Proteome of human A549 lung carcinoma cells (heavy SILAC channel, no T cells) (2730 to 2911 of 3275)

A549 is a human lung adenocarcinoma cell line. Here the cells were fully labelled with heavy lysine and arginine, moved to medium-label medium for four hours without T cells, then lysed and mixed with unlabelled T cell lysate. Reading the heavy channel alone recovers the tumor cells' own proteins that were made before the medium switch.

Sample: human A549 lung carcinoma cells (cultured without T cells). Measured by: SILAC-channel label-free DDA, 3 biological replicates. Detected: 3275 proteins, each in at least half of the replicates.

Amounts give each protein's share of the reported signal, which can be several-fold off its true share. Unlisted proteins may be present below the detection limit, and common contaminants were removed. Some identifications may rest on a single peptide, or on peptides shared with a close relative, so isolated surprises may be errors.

PSME3IP1 (PSME3-interacting protein): 5.8 ppm; UBE3A (Ubiquitin-protein ligase E3A): 5.8 ppm, seen in 2 of 3; MRPL40 (Large ribosomal subunit protein mL40): 5.8 ppm, seen in 2 of 3; BRAT1 (Integrator complex assembly factor BRAT1): 5.8 ppm; SEH1L (Nucleoporin SEH1): 5.8 ppm; POLR1A (DNA-directed RNA polymerase I subunit RPA1): 5.8 ppm; RPRD1A (Regulation of nuclear pre-mRNA domain-containing protein 1A): 5.7 ppm, seen in 2 of 3; SIRT5 (NAD-dependent protein deacylase sirtuin-5, mitochondrial): 5.7 ppm; MT-ATP6 (ATP synthase F(0) complex subunit a): 5.7 ppm, seen in 2 of 3; VAMP2 (Vesicle-associated membrane protein 2): 5.7 ppm, seen in 2 of 3; TMUB2 (Transmembrane and ubiquitin-like domain-containing protein 2): 5.7 ppm; RAP2C (Ras-related protein Rap-2c): 5.7 ppm, seen in 2 of 3; MBD2 (Methyl-CpG-binding domain protein 2): 5.7 ppm; SMARCB1 (SWI/SNF-related matrix-associated actin-dependent regulator of chromatin subfamily B member 1): 5.6 ppm, seen in 2 of 3; STK26 (Serine/threonine-protein kinase 26): 5.6 ppm; DBT (Lipoamide acyltransferase component of branched-chain alpha-keto acid dehydrogenase complex, mitochondrial): 5.6 ppm, seen in 2 of 3; RFC2 (Replication factor C subunit 2): 5.6 ppm, seen in 2 of 3; CLTCL1 (Clathrin heavy chain 2): 5.6 ppm, seen in 2 of 3; STEAP3 (Metalloreductase STEAP3): 5.6 ppm; YIPF4 (Protein YIPF4): 5.5 ppm, seen in 2 of 3; DPM1 (Dolichol-phosphate mannosyltransferase subunit 1): 5.5 ppm, seen in 2 of 3; AKAP8L (A-kinase anchor protein 8-like): 5.5 ppm, seen in 2 of 3; NRCAM (Neuronal cell adhesion molecule): 5.5 ppm, seen in 2 of 3; TANC1 (Protein TANC1): 5.5 ppm, seen in 2 of 3; OSBPL9 (Oxysterol-binding protein-related protein 9): 5.5 ppm; ALG13 (UDP-N-acetylglucosamine transferase subunit ALG13): 5.5 ppm; RPS23 (Small ribosomal subunit protein uS12): 5.5 ppm, seen in 2 of 3; PTPRF (Receptor-type tyrosine-protein phosphatase F): 5.5 ppm, seen in 2 of 3.
AP1M1 (AP-1 complex subunit mu-1): 5.5 ppm, seen in 2 of 3; LEO1 (RNA polymerase-associated protein LEO1): 5.4 ppm, seen in 2 of 3; CD7 (T-cell antigen CD7): 5.4 ppm, seen in 2 of 3; QTRT2 (Queuine tRNA-ribosyltransferase accessory subunit 2): 5.4 ppm; HSPA12A (Heat shock 70 kDa protein 12A): 5.4 ppm; DNAJB6 (DnaJ homolog subfamily B member 6): 5.4 ppm; ASPSCR1 (Tether containing UBX domain for GLUT4): 5.4 ppm, seen in 2 of 3; PPOX (Protoporphyrinogen oxidase): 5.4 ppm; TBC1D4 (TBC1 domain family member 4): 5.4 ppm, seen in 2 of 3; SLC38A2 (Sodium-coupled neutral amino acid symporter 2): 5.4 ppm; FAH (Fumarylacetoacetase): 5.4 ppm, seen in 2 of 3; CLU (Clusterin): 5.3 ppm, seen in 2 of 3; TM4SF20 (Transmembrane 4 L6 family member 20): 5.3 ppm, seen in 2 of 3; HDGFL2 (Hepatoma-derived growth factor-related protein 2): 5.3 ppm; KHDC4 (KH homology domain-containing protein 4): 5.3 ppm, seen in 2 of 3; NOSIP (Nitric oxide synthase-interacting protein): 5.3 ppm; CSNK1A1 (Casein kinase I isoform alpha): 5.3 ppm, seen in 2 of 3; MRPS5 (Small ribosomal subunit protein uS5m): 5.3 ppm, seen in 2 of 3; RAD23A (UV excision repair protein RAD23 homolog A): 5.3 ppm, seen in 2 of 3; MSRB3 (Methionine-R-sulfoxide reductase B3): 5.3 ppm, seen in 2 of 3; SHC1 (SHC-transforming protein 1): 5.3 ppm, seen in 2 of 3; SRSF4 (Serine/arginine-rich splicing factor 4): 5.3 ppm, seen in 2 of 3; DCTN3 (Dynactin subunit 3): 5.3 ppm; YAP1 (Transcriptional coactivator YAP1): 5.3 ppm, seen in 2 of 3; NUP43 (Nucleoporin Nup43): 5.2 ppm; NUMB (Protein numb homolog): 5.2 ppm; BAG1 (BAG family molecular chaperone regulator 1): 5.2 ppm, seen in 2 of 3; SAR1B (Small COPII coat GTPase SAR1B): 5.2 ppm.
NAGLU (Alpha-N-acetylglucosaminidase): 5.2 ppm, seen in 2 of 3; PTGES (Prostaglandin E synthase): 5.2 ppm, seen in 2 of 3; PDE4D (3',5'-cyclic-AMP phosphodiesterase 4D): 5.2 ppm; VTI1A (Vesicle transport through interaction with t-SNAREs homolog 1A): 5.2 ppm, seen in 2 of 3; ACP2 (Lysosomal acid phosphatase): 5.2 ppm; NCKAP1 (Nck-associated protein 1): 5.2 ppm; JMJD6 (Bifunctional arginine demethylase and lysyl-hydroxylase JMJD6): 5.2 ppm; ARSL (Arylsulfatase L): 5.2 ppm, seen in 2 of 3; STRBP (Spermatid perinuclear RNA-binding protein): 5.2 ppm, seen in 2 of 3; TSPAN14 (Tetraspanin-14): 5.2 ppm; ABCB6 (ATP-binding cassette sub-family B member 6): 5.1 ppm, seen in 2 of 3; EGLN1 (Egl nine homolog 1): 5.1 ppm, seen in 2 of 3; STAG2 (Cohesin subunit SA-2): 5.1 ppm; ARFIP2 (Arfaptin-2): 5.1 ppm, seen in 2 of 3; LZIC (Protein LZIC): 5.1 ppm; PWP1 (Periodic tryptophan protein 1 homolog): 5.1 ppm; LHPP (Phospholysine phosphohistidine inorganic pyrophosphate phosphatase): 5.1 ppm; CUSTOS (Protein CUSTOS): 5.1 ppm; LNPK (Endoplasmic reticulum junction formation protein lunapark): 5.1 ppm, seen in 2 of 3; TERF2 (Telomeric repeat-binding factor 2): 5.1 ppm; UBLCP1 (Ubiquitin-like domain-containing CTD phosphatase 1): 5.1 ppm; BRCC3 (Lys-63-specific deubiquitinase BRCC36): 5.1 ppm; MRPL9 (Large ribosomal subunit protein bL9m): 5.1 ppm; PEX19 (Peroxisomal biogenesis factor 19): 5.1 ppm; MRPL28 (Large ribosomal subunit protein bL28m): 5.1 ppm, seen in 2 of 3; TUBB4A (Tubulin beta-4A chain): 5.1 ppm; ATP6V1H (V-type proton ATPase subunit H): 5.1 ppm, seen in 2 of 3; AMIGO2 (Amphoterin-induced protein 2): 5.1 ppm.
OXSM (3-oxoacyl-[acyl-carrier-protein] synthase, mitochondrial): 5 ppm; FKBP5 (Peptidyl-prolyl cis-trans isomerase FKBP5): 5 ppm, seen in 2 of 3; GNAQ (Guanine nucleotide-binding protein G(q) subunit alpha): 5 ppm; FNTA (Protein farnesyltransferase/geranylgeranyltransferase type-1 subunit alpha): 5 ppm; NDUFB1 (NADH dehydrogenase [ubiquinone] 1 beta subcomplex subunit 1): 5 ppm; NUDCD2 (NudC domain-containing protein 2): 5 ppm; DNAJC10 (DnaJ homolog subfamily C member 10): 5 ppm; TMEM65 (Transmembrane protein 65): 5 ppm, seen in 2 of 3; SLX9 (Ribosome biogenesis protein SLX9 homolog): 5 ppm; RNF40 (E3 ubiquitin-protein ligase BRE1B): 4.9 ppm, seen in 2 of 3; ABI2 (Abl interactor 2): 4.9 ppm, seen in 2 of 3; CDS2 (Phosphatidate cytidylyltransferase 2): 4.9 ppm; C11orf54 (Ester hydrolase C11orf54): 4.9 ppm; GPD1L (Glycerol-3-phosphate dehydrogenase 1-like protein): 4.8 ppm, seen in 2 of 3; DHFR (Dihydrofolate reductase): 4.8 ppm; BLOC1S2 (Biogenesis of lysosome-related organelles complex 1 subunit 2): 4.8 ppm, seen in 2 of 3; FHOD1 (FH1/FH2 domain-containing protein 1): 4.8 ppm; STX16 (Syntaxin-16): 4.8 ppm; TMEM179B (Transmembrane protein 179B): 4.8 ppm; PDPR (Pyruvate dehydrogenase phosphatase regulatory subunit, mitochondrial): 4.8 ppm, seen in 2 of 3; FBXO22 (F-box only protein 22): 4.7 ppm; NUP160 (Nuclear pore complex protein Nup160): 4.7 ppm; TMEM106B (Transmembrane protein 106B): 4.7 ppm, seen in 2 of 3; SLC25A22 (Mitochondrial glutamate carrier 1): 4.7 ppm; MTHFS (5-formyltetrahydrofolate cyclo-ligase): 4.7 ppm; COG2 (Conserved oligomeric Golgi complex subunit 2): 4.7 ppm; IDI1 (Isopentenyl-diphosphate Delta-isomerase 1): 4.7 ppm; UTP4 (U3 small nucleolar RNA-associated protein 4 homolog): 4.7 ppm.
TCP11L1 (T-complex protein 11-like protein 1): 4.7 ppm; GEMIN6 (Gem-associated protein 6): 4.7 ppm; SELENOF (Selenoprotein F): 4.6 ppm, seen in 2 of 3; QNG1 (Queuosine 5'-phosphate N-glycosylase/hydrolase): 4.6 ppm; RBM22 (Pre-mRNA-splicing factor RBM22): 4.6 ppm; RAB9A (Ras-related protein Rab-9A): 4.6 ppm, seen in 2 of 3; EIF4G3 (Eukaryotic translation initiation factor 4 gamma 3): 4.6 ppm; CDC26 (Anaphase-promoting complex subunit CDC26): 4.6 ppm, seen in 2 of 3; NHLRC2 (NHL repeat-containing protein 2): 4.6 ppm; ATP6V1C1 (V-type proton ATPase subunit C 1): 4.6 ppm; MRPS9 (Small ribosomal subunit protein uS9m): 4.6 ppm; ATP6V0C (V-type proton ATPase 16 kDa proteolipid subunit c): 4.6 ppm; TRIP11 (Thyroid receptor-interacting protein 11): 4.6 ppm, seen in 2 of 3; UXS1 (UDP-glucuronic acid decarboxylase 1): 4.6 ppm, seen in 2 of 3; MCCC1 (Methylcrotonoyl-CoA carboxylase subunit alpha, mitochondrial): 4.5 ppm, seen in 2 of 3; CCDC12 (Coiled-coil domain-containing protein 12): 4.5 ppm, seen in 2 of 3; PRKAB1 (5'-AMP-activated protein kinase subunit beta-1): 4.5 ppm; HSPA14 (Heat shock 70 kDa protein 14): 4.5 ppm, seen in 2 of 3; CNOT7 (CCR4-NOT transcription complex subunit 7): 4.5 ppm, seen in 2 of 3; SLC4A2 (Anion exchange protein 2): 4.5 ppm, seen in 2 of 3; ALG2 (Alpha-1,3/1,6-mannosyltransferase ALG2): 4.5 ppm, seen in 2 of 3; KLC2 (Kinesin light chain 2): 4.5 ppm, seen in 2 of 3; FAM98C (Protein FAM98C): 4.5 ppm; CYBA (Cytochrome b-245 light chain): 4.5 ppm; MACROH2A2 (Core histone macro-H2A.2): 4.5 ppm, seen in 2 of 3; RBX1 (E3 ubiquitin-protein ligase RBX1): 4.4 ppm, seen in 2 of 3; NDUFAF3 (NADH dehydrogenase [ubiquinone] 1 alpha subcomplex assembly factor 3): 4.4 ppm, seen in 2 of 3; GPATCH4 (G patch domain-containing protein 4): 4.4 ppm.
PPAT (Amidophosphoribosyltransferase): 4.4 ppm, seen in 2 of 3; SLC2A3/SLC2A14 (Solute carrier family 2, facilitated glucose transporter member 3): 4.3 ppm, seen in 2 of 3; HEATR5A (HEAT repeat-containing protein 5A): 4.3 ppm; KIF4A (Chromosome-associated kinesin KIF4A): 4.3 ppm, seen in 2 of 3; WASHC4 (WASH complex subunit 4): 4.3 ppm; EMC10 (ER membrane protein complex subunit 10): 4.3 ppm, seen in 2 of 3; IBA57 (Iron-sulfur cluster assembly factor IBA57, mitochondrial): 4.3 ppm; UQCC2 (Ubiquinol-cytochrome c reductase complex assembly factor 2): 4.3 ppm; CCNK (Cyclin-K): 4.3 ppm; FAM91A1 (Protein FAM91A1): 4.3 ppm, seen in 2 of 3; ZCCHC8 (Zinc finger CCHC domain-containing protein 8): 4.3 ppm, seen in 2 of 3; ATP6V0A1 (V-type proton ATPase 116 kDa subunit a 1): 4.3 ppm, seen in 2 of 3; CLMN (Calmin): 4.3 ppm; CTR9 (RNA polymerase-associated protein CTR9 homolog): 4.3 ppm; PPP2R1B (Serine/threonine-protein phosphatase 2A 65 kDa regulatory subunit A beta isoform): 4.2 ppm, seen in 2 of 3; RSL24D1 (Probable ribosome biogenesis protein RLP24): 4.2 ppm, seen in 2 of 3; HMGCL (Hydroxymethylglutaryl-CoA lyase, mitochondrial): 4.2 ppm, seen in 2 of 3; PDLIM2 (PDZ and LIM domain protein 2): 4.2 ppm, seen in 2 of 3; PIGK (GPI-anchor transamidase): 4.2 ppm; POP4 (Ribonuclease P protein subunit p29): 4.2 ppm, seen in 2 of 3; RNF20 (E3 ubiquitin-protein ligase BRE1A): 4.2 ppm, seen in 2 of 3; WDR82 (WD repeat-containing protein 82): 4.2 ppm; NEMF (Ribosome quality control complex subunit NEMF): 4.2 ppm; TEX10 (Testis-expressed protein 10): 4.2 ppm, seen in 2 of 3; STRA6 (Receptor for retinol uptake STRA6): 4.2 ppm; NBEA (Neurobeachin): 4.1 ppm, seen in 2 of 3; DAB2 (Disabled homolog 2): 4.1 ppm, seen in 2 of 3; GTF2A1 (Transcription initiation factor IIA subunit 1): 4.1 ppm, seen in 2 of 3.
TRIM56 (E3 ubiquitin-protein ligase TRIM56): 4.1 ppm, seen in 2 of 3; PPIG (Peptidyl-prolyl cis-trans isomerase G): 4.1 ppm, seen in 2 of 3; SPRYD7 (SPRY domain-containing protein 7): 4.1 ppm, seen in 2 of 3; PGM5 (Phosphoglucomutase-like protein 5): 4.1 ppm, seen in 2 of 3; RETREG3 (Reticulophagy regulator 3): 4.1 ppm, seen in 2 of 3; MRPL47 (Large ribosomal subunit protein uL29m): 4.1 ppm, seen in 2 of 3; RP2 (Protein XRP2): 4.1 ppm; SWAP70 (Switch-associated protein 70): 4 ppm; KRR1 (KRR1 small subunit processome component homolog): 4 ppm; LNPEP (Leucyl-cystinyl aminopeptidase): 4 ppm, seen in 2 of 3; HARS2 (Histidine--tRNA ligase, mitochondrial): 4 ppm; EIF1AX (Eukaryotic translation initiation factor 1A, X-chromosomal): 4 ppm, seen in 2 of 3; PPAN (Suppressor of SWI4 1 homolog): 4 ppm; CETN2 (Centrin-2): 4 ppm, seen in 2 of 3.